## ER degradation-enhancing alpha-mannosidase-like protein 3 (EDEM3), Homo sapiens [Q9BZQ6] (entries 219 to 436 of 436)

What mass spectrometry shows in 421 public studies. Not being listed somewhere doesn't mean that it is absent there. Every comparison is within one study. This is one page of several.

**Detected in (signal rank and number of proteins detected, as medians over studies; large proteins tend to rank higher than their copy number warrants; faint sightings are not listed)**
  SH-SY5Y cells; no. 4600 of 8600 (8 studies, middle half 3800 to 5300)
  lung endothelial cells; no. 4600 of 8500 (1 study)
  ME-1 cells; no. 3800 of 5800 (1 study)
  U-87 MG cells; no. 4400 of 7900 (2 studies, 3900 to 4900)
  liver sinusoidal endothelial cells; no. 4100 of 6800 (1 study)
  SUM159PT cells; no. 4000 of 6400 (3 studies, 2600 to 4900)
  iPSC-derived macrophages; no. 4700 of 9100 (1 study)
  foreskin fibroblasts; no. 4700 of 9000 (1 study)
  A375R cells; no. 3700 of 5600 (1 study)
  Flp-In 293 cells; no. 4400 of 7700 (1 study)
  cardiac endothelial cells; no. 4600 of 8400 (1 study)
  PC-3 cells; no. 4400 of 7500 (5 studies, 1500 to 5200)
  iPSC-derived dopaminergic neurons; no. 4700 of 8800 (1 study)
  liver spheroids; no. 3900 of 5900 (1 study)
  breast tumor; no. 4100 of 6700 (1 study)
  iPSC-derived cardiomyocytes; no. 4100 of 6500 (3 studies, 4000 to 5000)
  iPSC-derived microglia; no. 4100 of 6700 (2 studies)
  HEK293T cells; no. 4400 of 7500 (12 studies, middle half 3700 to 5200)
  jejunal enteroids; no. 4200 of 6700 (1 study)
  GAMG cells; no. 4200 of 7000 (2 studies, 4200 to 4300)
  SCaBER cells; no. 3700 of 5400 (1 study)
  synovial membrane; no. 4300 of 7000 (1 study)
  HUVEC; no. 4100 of 6500 (5 studies, 1900 to 4500)
  HEK293 cells; no. 4600 of 7900 (14 studies, middle half 4100 to 4900)
  HMC3 cells; no. 4600 of 8100 (2 studies, 4400 to 4900)
  exocrine pancreas; no. 3900 of 5800 (2 studies, 3300 to 4600)
  HFFF-TERT fibroblasts (Homo sapiens with human cytomegalovirus); no. 3900 of 5800 (1 study)
  SNU-C5 cells (Homo sapiens with Escherichia coli); no. 4900 of 9100 (1 study)
  PL-21 cells; no. 3900 of 5700 (1 study)
  dermal fibroblasts; no. 4100 of 6200 (4 studies, 1900 to 4300)
  MV4-11 cells; no. 4400 of 7000 (4 studies, 3700 to 4600)
  articular chondrocytes; no. 4400 of 7200 (1 study)
  A549 cells; no. 4700 of 8000 (10 studies, middle half 4300 to 4900)
  jejunal mucosa; no. 4200 of 6400 (1 study)
  SNU-C5 cells; no. 4700 of 8000 (1 study)
  vertebra; no. 3900 of 5700 (1 study)
  SW620 cells; no. 4500 of 7300 (2 studies, 3700 to 5300)
  iPSC-derived cardiac cells; no. 4300 of 6800 (1 study)
  SET-2 cells; no. 4000 of 5900 (1 study)
  AsPC-1 cells; no. 4300 of 6700 (1 study)
  DLD-1 cells; no. 5100 of 9300 (2 studies, 5000 to 5200)
  prostate cancer organoids; no. 4400 of 7100 (1 study)
  intestinal organoid monolayers (Homo sapiens with microbial community); no. 4200 of 6300 (1 study)
  RKO cells; no. 4600 of 7400 (1 study)
  OECM-1 cells; no. 4300 of 6700 (1 study)
  KG-1a cells; no. 4100 of 6000 (1 study)
  EOL-1 cells; no. 4100 of 5900 (1 study)
  A549 cells (Homo sapiens with Simian adenovirus Y25 with Severe acute respiratory syndrome coronavirus 2); no. 4300 of 6400 (1 study)
  SK-N-BE(2) cells; no. 4400 of 6800 (2 studies, 3600 to 5200)
  lung; no. 5300 of 9800 (2 studies, 4300 to 6400)
  MFM223 and MDA-MB-231 cells; no. 4500 of 6900 (1 study)
  HCT116 cells; no. 4800 of 7800 (7 studies, 3500 to 5000)
  BLM cells; no. 4800 of 7700 (1 study)
  iPSC-derived astrocytes (Homo sapiens with JC polyomavirus); no. 4700 of 7600 (1 study)
  T-REx-293 cells; no. 5100 of 8900 (1 study)
  PANC-1 cells; no. 4900 of 8200 (2 studies, 4700 to 5200)
  mammary xenograft tumor (Homo sapiens with Mus musculus); no. 4900 of 8100 (1 study)
  SNU-387 cells; no. 4300 of 6300 (2 studies, 3300 to 5400)
  KM12 cells; no. 4500 of 6700 (1 study)
  HT-29 cells; no. 5200 of 9100 (3 studies, 4100 to 5300)
  liver metastasis; no. 4600 of 7000 (1 study)
  NCI-H1975 cells; no. 4900 of 7900 (1 study)
  GP2d cells; no. 4600 of 6700 (1 study)
  retinal pigment epithelium; no. 4700 of 7100 (1 study)
  embryonic stem cells; no. 5400 of 9300 (2 studies, 5300 to 5400)
  U1 cells (Homo sapiens with Human immunodeficiency virus 1); no. 4500 of 6400 (1 study)
  LNCaP AI cells; no. 4600 of 6700 (1 study)
  trophectoderm-like cells; no. 5200 of 8600 (1 study)
  HFF-1 cells; no. 4800 of 7200 (2 studies, 3600 to 5900)
  adrenal gland; no. 4700 of 6900 (2 studies, 4400 to 4900)
  renal proximal tubular epithelial cells (Homo sapiens with BK polyomavirus); no. 4900 of 7500 (1 study)
  PSN1 cells; no. 5300 of 8900 (1 study)
  medulloblastoma; no. 5100 of 8200 (1 study)
  LS1034 cells; no. 5000 of 7900 (1 study)
  SK-MEL-2 cells; no. 4600 of 6600 (1 study)
  renal proximal tubular epithelial cells; no. 4900 of 7500 (1 study)
  medulloblastoma tumor; no. 5200 of 8300 (1 study)
  SW480 cells; no. 5200 of 8200 (4 studies, 4200 to 6300)
  urothelial cells (Homo sapiens with BK polyomavirus); no. 5000 of 7500 (1 study)
  induced pluripotent stem cells; no. 5100 of 8000 (5 studies, 4100 to 6200)
  U2OS cells; no. 5000 of 7600 (5 studies, 1900 to 6500)
  HEK293 Flp-In cells; no. 5300 of 8400 (1 study)
  leukemic stem/progenitor cells; no. 5100 of 7800 (1 study)
  OV81.2 cells; no. 4900 of 7200 (1 study)
  breast; no. 5000 of 7300 (1 study)
  NALM-6 cells; no. 5200 of 8100 (1 study)
  urothelial cells; no. 5000 of 7500 (1 study)
  Caco-2 cells (Homo sapiens with Severe acute respiratory syndrome coronavirus 2); no. 5000 of 7400 (1 study)
  SW1463 cells; no. 5400 of 8600 (1 study)
  embryoid bodies; no. 5700 of 9500 (1 study)
  T-ALL cells; no. 5100 of 7500 (1 study)
  HaCaT cells; no. 5700 of 9000 (2 studies, 5000 to 6300)
  MAST109 cells; no. 5600 of 8700 (1 study)
  KCNR cells; no. 5700 of 8700 (1 study)
  NCI-H2030 cells; no. 5500 of 7900 (1 study)
  SK-MEL-147 cells; no. 5500 of 8000 (1 study)
  Mast97 cells; no. 5900 of 8700 (1 study)
  Merkel cell carcinoma xenograft tumor (Homo sapiens with Mus musculus); no. 6800 of 11000 (1 study)
  ovarian tumor; no. 6300 of 8900 (1 study)

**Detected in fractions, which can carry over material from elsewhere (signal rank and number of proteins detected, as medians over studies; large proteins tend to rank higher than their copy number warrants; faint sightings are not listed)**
  HEK293T cells, SEC61b-positive ER membrane vesicles; no. 310 of 1700 (1 study)
  HEK293T cells, REEP5-positive ER membrane vesicles; no. 530 of 3700 (1 study)
  HepG2 cells, mitochondria; no. 390 of 1700 (1 study)
  plasma cells, cell surface; no. 590 of 3500 (1 study)
  myeloma plasma cells, cell surface; no. 510 of 2000 (1 study)
  metastatic melanoma tissue, extracellular vesicles; no. 950 of 6000 (1 study)
  MDA-MB-231 cells, mitochondria; no. 580 of 2100 (1 study)
  PC-3 cells, membranes; no. 1200 of 4600 (1 study)
  engineered vascular tissue, ECM-enriched extract (guanidine); no. 2000 of 7800 (1 study)
  engineered vascular tissue, soluble extract; no. 2200 of 8100 (1 study)

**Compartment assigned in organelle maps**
  endoplasmic reticulum; Flp-In 293 cells, MRC-5 cells, fibroblasts, U2OS cells, liver, HEK293 cells, SGBS adipocytes, THP-1 cells, CFBE41o- cells

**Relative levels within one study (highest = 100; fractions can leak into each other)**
  BT-549 cells 100, HCC1569 cells 81, HCC70 cells 73, HCC1954 cells 68, down to HCC1937 cells 56
  hepatocytes 100, hepatic stellate cells 88, liver sinusoidal endothelial cells 32, Kupffer cells 11
  MM6 cells 100, Mono-Mac-6 cells 74, OCI-AML3 cells 73, THP-1 cells 66, down to RS4;11 cells 10
  TT cells 100, KYSE-270 cells 95, SU.86.86 cells 77, COR-L24 cells 47
  iPSC-derived endothelial cells 100, HUVEC 37, induced pluripotent stem cells 19
  SK-N-AS cells 100, Jurkat cells 31, HEK293T cells 21, CAL-33 cells 20
  RPE1 cells 100, HEK293T cells 68, HCT116 cells 52, U2OS cells 40
  NOMO-1 cells 100, MOLM-16 cells 87, K562 cells 48
  fractions of HEK293T cells: REEP5-positive ER membrane vesicles 100, microsomes 15, whole 6
  fractions of HEK293T cells: SEC61b-positive ER membrane vesicles 100, whole 23, microsomes 15
  fractions of MDA-MB-231 cells: motile vesicles 100, large extracellular vesicles 55, blebbisomes 35, small extracellular vesicles 8

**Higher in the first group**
  6 Gy irradiation (48 h) vs untreated, in PBRM1 knockout cells, in human 1BR3-hTERT immortalized fibroblasts: 1.3× (n=2)
  22Rv1 prostate cancer cells vs benign RWPE-1 cells, both in MEM, in human 22Rv1 prostate cancer cells vs human RWPE-1 benign prostate epithelial cells: 2.4× (n=3)
  EBV infection (2 days) vs uninfected, in primary B cells isolated from human peripheral blood and cultured: 1.5× (n=3)
  EBV infection (4 days) vs uninfected, in primary B cells isolated from human peripheral blood and cultured: 1.6× (n=3)
  EBV infection (7 days) vs uninfected, in primary B cells isolated from human peripheral blood and cultured: 2.1× (n=3)
  EBV infection (14 days) vs uninfected, in primary B cells isolated from human peripheral blood and cultured: 2.7× (n=3)
  EBV infection (28 days) vs uninfected, in primary B cells isolated from human peripheral blood and cultured: 3.4× (n=3)
  STM METTL3 inhibitor vs DMSO, in cultured human cells: 1.3× (n=4)
  rosiglitazone vs solvent control, in adipocytes differentiated in culture from stromal vascular fraction cells of human subcutaneous adipose tissue: 1.5× (n=7)
  embryoid bodies vs iPSCs, in embryoid bodies differentiated from human hi12 iPSCs vs human hi12 induced pluripotent stem cells: 1.5× (n=3)
  L444P GCase overexpression vs empty vector, in human Flp-In T-REx HEK293 cells inducibly expressing V5-FLAG-tagged GCase or empty vector: 1.3× (n=2)
  chronic heat stress 39 °C for 1 day vs 37 °C, wild type, in human HEK293T cells: 1.6× (n=3)
  chronic heat stress 39 °C for 4 days vs 37 °C, wild type, in human HEK293T cells: 2.1× (n=3)
  HCMV infection (72 h) vs mock, in wild-type cells, in human HFF-1 foreskin fibroblasts: 1.8× (n=4)
  miR-940 overexpression vs control pre-miR transfection, in human HT-1080 fibrosarcoma cells: 2.8× (n=4)
  day 1 vs day 0 of neuronal differentiation, in H9 human embryonic stem cells differentiating into induced neurons by NGN2 induction: 1.5× (n=2)
  day 2 vs day 0 of neuronal differentiation, in H9 human embryonic stem cells differentiating into induced neurons by NGN2 induction: 2.3× (n=2)
  day 4 vs day 0 of neuronal differentiation, in H9 human embryonic stem cells differentiating into induced neurons by NGN2 induction: 2.7× (n=2)
  day 6 vs day 0 of neuronal differentiation, in H9 human embryonic stem cells differentiating into induced neurons by NGN2 induction: 2.7× (n=2); this study has 3 more such comparisons
  day 7 of neuronal induction vs undifferentiated iPSCs, in human iPSC-derived cells carrying doxycycline-inducible NGN2, cultured feeder-free: 2.1× (n=3)
  day 14 of neuronal induction vs undifferentiated iPSCs, in human iPSC-derived cells carrying doxycycline-inducible NGN2, cultured feeder-free: 2× (n=3)
  day 60 vs day 5 of maturation, cTnC D65A mutant, in human iPSC-derived cardiomyocytes: 3× (n=3)
  iPSC-derived endothelial cells (day 21) vs undifferentiated iPSCs, in human iPSC-derived endothelial cells vs human induced pluripotent stem cells: 5.5× (n=3)
  day 17 of differentiation vs day 0, in human induced pluripotent stem cells differentiated into keratinocytes in culture: 2.2× (n=5)
  day 3 of neuronal differentiation vs undifferentiated iPSCs, in human KOLF2.1J iPSCs differentiated into neurons in culture: 1.6× (n=5)
  day 7 of neuronal differentiation vs undifferentiated iPSCs, in human KOLF2.1J iPSCs differentiated into neurons in culture: 1.8× (n=5)
  day 10 of neuronal differentiation vs undifferentiated iPSCs, in human KOLF2.1J iPSCs differentiated into neurons in culture: 1.8× (n=5)
  day 14 of neuronal differentiation vs undifferentiated iPSCs, in human KOLF2.1J iPSCs differentiated into neurons in culture: 1.5× (n=5)
  day 21 of neuronal differentiation vs undifferentiated iPSCs, in human KOLF2.1J iPSCs differentiated into neurons in culture: 1.7× (n=5)
  day 4 of differentiation vs day 0 iPSCs, in human Ff-I01 iPSCs differentiated into hepatocyte-like cells in 2D culture: 1.9× (n=2)
  day 7 of differentiation vs day 0 iPSCs, in human Ff-I01 iPSCs differentiated into hepatocyte-like cells in 2D culture: 3.3× (n=3)
  day 9 of differentiation vs day 0 iPSCs, in human Ff-I01 iPSCs differentiated into hepatocyte-like cells in 2D culture: 3.1× (n=3)
  day 11 of differentiation vs day 0 iPSCs, in human Ff-I01 iPSCs differentiated into hepatocyte-like cells in 2D culture: 2.4× (n=3); this study has 3 more such comparisons
  pitavastatin (24 h) vs DMSO, in BRAF-inhibitor resistant cells, in human K029A melanoma cells: 1.3× (n=3)
  chronic BRAF-inhibitor resistant vs parental, both DMSO-treated, in human K029A melanoma cells: 1.3× (n=3)
  50 µM forskolin (24 h) vs ethanol solvent control, in human KGN granulosa tumor cells: 2.1× (n=3)
  hepatocellular carcinoma tumor vs adjacent non-tumor tissue, in liver tissue from patients with hepatocellular carcinoma: 1.8× (n=124)
  hepatocellular carcinoma vs intrahepatic cholangiocarcinoma on normal liver, in fresh-frozen tumour tissue from patients with liver or bile duct cancers: 2.3× (n=6)
  hepatocellular carcinoma tumor vs matched adjacent non-tumor tissue, in liver tissue of hepatocellular carcinoma patients: 1.7× (n=8)
  LNCaP prostate cancer cells vs benign RWPE-1 cells, both in MEM, in human LNCaP prostate cancer cells vs human RWPE-1 benign prostate epithelial cells: 1.9× (n=3)
  10 nM R1881 vs ethanol vehicle, in human LNCaP cells grown in charcoal-stripped serum medium: 1.7× (n=3)
  lung tumor vs normal tumor-adjacent tissue, in lung tissue of non-small cell lung cancer patients: 1.5× (n=25)
  TGF-β1 (10 days) vs untreated, in human MCF10A cells: 1.3× (n=2)
  co-culture with neural progenitor cells vs spheroids alone, in human MCF-7 breast cancer cells FACS-sorted from 3D spheroids: 1.3× (n=4)
  ALKAL2 (24 h) vs untreated, in human NB1 neuroblastoma cells: 1.5× (n=2)
  JWJ-01-306 (5 days) vs DMSO, in human pancreatic ductal adenocarcinoma cells: 1.7× (n=3)
  day 59 duct-like organoids vs day 13 pancreatic progenitors, in pancreatic cells differentiated in vitro from human embryonic stem cell line HUES8: 1.3× (n=3)
  PC3 prostate cancer cells vs benign RWPE-1 cells, both in MEM, in human PC3 prostate cancer cells vs human RWPE-1 benign prostate epithelial cells: 2× (n=3)
  signet ring carcinoma cells vs non-cancerous epithelial cells, in laser-microdissected cells from formalin-fixed prostate tissue of a patient with signet ring cell carcinoma: 2.4× (n=3)
  VZV infection (22 h) vs uninfected, in human SK-N-BE2 neuroblastoma cells: 1.6× (n=4)
  VZV infection (30 h) vs uninfected, in human SK-N-BE2 neuroblastoma cells: 1.5× (n=4)
  MVA infection (12 h) vs mock-infected (12 h), in PMA-differentiated human THP-1 macrophages: 1.3× (n=2)
  2% DMSO vs N2B27 medium without DMSO, in human naive pluripotent stem cells differentiated in 2D culture toward trophectoderm: 1.6×
  1 nM R1881 for 28 h vs DMSO, in human VCaP prostate cancer cells after 2 days in hormone-deprived medium: 1.5× (n=3)

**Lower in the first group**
  CR-1-31-B (10 nM, 36 h) vs DMSO, in BRAF-inhibitor-resistant human A375R melanoma cells selected with PLX4032: 1.6× (n=4)
  prototypic OROV BeAn infection vs mock, in brain organoids derived from human induced pluripotent stem cells: 2.1× (n=3)
  SARS-CoV-2 infection (24 h) vs mock, in human Calu-3 cells: 1.4× (n=3)
  doxycycline-induced EWSR1-FLI1 knockdown vs untreated, in human EW-7 Ewing sarcoma cells with doxycycline-inducible EWSR1-FLI1 shRNA: 1.9× (n=3)
  BI03058451 (1 µM, 24 h) vs DMSO, in human HEK293 cells: 1.4× (n=3)
  cycloheximide (100 µg/ml, 24 h) vs DMSO, in human HEK293 cells: 1.4× (n=3)
  CC-885 (1 µM, 24 h) vs DMSO, in human HEK293 cells: 1.4× (n=3)
  SDHA knockout vs control, in human HEK293 cells: 1.5× (n=3)
  hypoxia (1% O2, 1 week) vs normoxia (21% O2), in human HEK293 wild-type cells: 1.8× (n=3)
  doxycycline-induced SPG7 E409Q vs uninduced (DMSO), in human HEK cells with inducible His-tagged SPG7: 1.7× (n=5)
  cysteine-free medium vs complete medium (24 h), in human HEK293T cells: 1.5× (n=4)
  dengue virus 2 infection vs mock, in empty-vector control cells, in human Huh7.5 hepatoma cells transduced with lentivirus: 2.2× (n=5)
  iPSC 201B7 vs parental dermal fibroblasts, in human induced pluripotent stem cells 201B7 vs human dermal fibroblasts HDF1388 in culture: 1.6× (n=3)
  tamoxifen-resistant (TAMR) vs parental, both serum-starved and unstimulated, in human MCF7 breast cancer cells: 1.7× (n=3)
  dexamethasone vs solvent control, in human MM1.S multiple myeloma cells: 1.5× (n=4)
  ALKAL2 with lorlatinib vs ALKAL2 alone, 24 h, in human NB1 neuroblastoma cells: 1.6× (n=2)
  CDS2 knockout vs control sgRNA, in human NCI-H2030 lung cancer cells: 1.5× (n=4)
  5 uM brequinar (24 h) vs DMSO, in human PaTu-8988T pancreatic cancer cells: 1.4× (n=3)
  day 18 vs day 0 of neuronal induction, 2D culture, in human ReNcell neural stem cells differentiated into neurons: 1.7× (n=2)
  500 nM decitabine vs untreated, in human SKOV3-IP1 ovarian cancer cells: quantified only in control (n=3)
  MZ1-resistant vs parental, in human SUM159 breast cancer cells: 2× (n=4)

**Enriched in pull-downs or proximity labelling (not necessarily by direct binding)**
  anti-PP4C vs IgG, control shRNA, in immunoprecipitates from human 59M ovarian cancer cells: quantified only in ctrl PP4C IP (n=3)
  APEX-KCNK3 pull-down vs YFP or empty-vector control, in streptavidin pull-downs of biotinylated proteins from human cells expressing APEX constructs: quantified only in APEX-KCNK3 (n=3)
  wild-type envelope pull-down vs control pull-down, in anti-FLAG pull-downs from human HaCaT keratinocytes expressing FLAG-tagged dengue virus envelope protein: quantified only in HaCaT WT E (n=3)
  E273T envelope pull-down vs control pull-down, in anti-FLAG pull-downs from human HaCaT keratinocytes expressing FLAG-tagged dengue virus envelope protein: quantified only in HaCaT E273T (n=3)
  SLC4A4 pull-down vs GFP alone, in StrepTactin pull-downs from doxycycline-induced human HEK 293 cells overexpressing a Strep-HA-tagged bait: quantified only in SLC4A4 (n=2)
  Halo-SAP25 del110-119 pull-down vs Halo alone, in Halo-tag affinity purifications from transiently transfected human 293T cells: quantified only in SAP25 del110-119 (n=3)
  Halo-SAP25 LL149-150AA pull-down vs Halo alone, in Halo-tag affinity purifications from transiently transfected human 293T cells: quantified only in SAP25 LL149-150AA (n=3)
  FLAG-GABARAPL1 pull-down vs control, in anti-FLAG pull-downs from human HEK293T cells: quantified only in GABARAPL1 WT (n=2)
  Strep-tagged ubiquitin pull-down vs empty beads, in Strep-Tactin pull-downs from human HEK293T whole cell extract: quantified only in Ub wild type (n=3)
  GPER1-APEX2 proximity labelling vs APEX2-NES control, in streptavidin pull-downs of biotinylated proteins from human HEK293T cells transiently expressing APEX2 fusion proteins: 16× (n=3)
  GPER1-APEX2 with estradiol vs APEX2-NES control, in streptavidin pull-downs of biotinylated proteins from human HEK293T cells transiently expressing APEX2 fusion proteins: 9.9× (n=3)
  EMC1-myc (Bpa variants) pull-down vs empty vector control, in anti-myc pull-downs from human HEK293T cells: 3.6× (n=4)

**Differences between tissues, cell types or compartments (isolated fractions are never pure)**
  membrane/organelle fraction vs cytosol, resting cells, in Homo sapiens CD4+ T cells: 2.7× higher (n=3)
  foreskin fibroblasts vs H9 embryonic stem cells, in Homo sapiens: 1.5× higher (n=3)
  immortalized HCMEC/D3 cells vs primary HBMVEC, in Homo sapiens: 2.2× lower (n=3)
  HCT116 vs HCT15 cells, both with BSA vehicle, in Homo sapiens: 1.7× lower (n=6)
  microsomes vs cell lysate, in human HEK293T cells expressing cleavable epitope-tagged REEP5: 2.2× higher (n=3)
  microsomes vs cell lysate, in human HEK293T cells expressing cleavable epitope-tagged SEC61b: 1.7× lower (n=3)
  liver sinusoidal endothelial cells vs hepatocytes, in Homo sapiens: 3× lower (n=3)
  MoVes vs small EVs, in extracellular vesicles from human MDA-MB-231 breast cancer cells: 13× higher (n=3)
  nucleus vs whole cell input, in human neural stem cells: 1.6× lower (n=4)
  nucleus vs cytosol, in human neural stem cells: 1.8× lower (n=4)